**Caenorhabditis elegans rnh-1.0 – ribonuclease H**

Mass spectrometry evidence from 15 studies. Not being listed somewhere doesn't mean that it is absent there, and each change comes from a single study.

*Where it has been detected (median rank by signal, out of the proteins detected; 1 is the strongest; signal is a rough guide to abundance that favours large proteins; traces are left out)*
* dauer larva; no. 1400 of 3100 (1 study)
* whole organism; no. 2300 of 4500 (3 studies, 2200 to 2900)
* larva; no. 2000 of 3300 (1 study)
* young adult; no. 2600 of 5200 (2 studies, 2100 to 3100)
* whole body; no. 2600 of 5200 (2 studies, 2600 to 2700)
* whole animal; no. 3000 of 5200 (2 studies, 2400 to 3700)

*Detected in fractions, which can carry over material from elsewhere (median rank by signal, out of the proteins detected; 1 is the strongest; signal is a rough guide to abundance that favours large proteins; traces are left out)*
* whole-animal lysate, soluble fraction; no. 1200 of 4000 (1 study)

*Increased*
* UV-B (60 mJ/cm2, 6 h) vs mock treatment — whole L1 larvae of Caenorhabditis elegans (wild type N2) — 1.6x (n=5)
* UV-B (60 mJ/cm2, 6 h) vs mock treatment — whole L1 larvae of Caenorhabditis elegans lin-52(n771) mutants — 1.9x (n=5)
* daf-2(e1370) vs wild type, both at day 15 of adulthood — whole adult C. elegans worms — 1.8x (n=4)
* adult day 12 vs adult day 2, both control RNAi — whole adult Caenorhabditis elegans worms fed E. coli HT115 — 1.6x (n=5)
* 200 µg/mL silica nanoparticles vs water mock control — whole 4-day-old adult Caenorhabditis elegans EG1285 unc-47p::GFP GABAergic reporter worms — 1.7x (n=6)

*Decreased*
* L3 larvae (exiting dauer) vs dauer larvae — whole daf-2(e1370) mutant Caenorhabditis elegans larvae — 2.4x (n=3)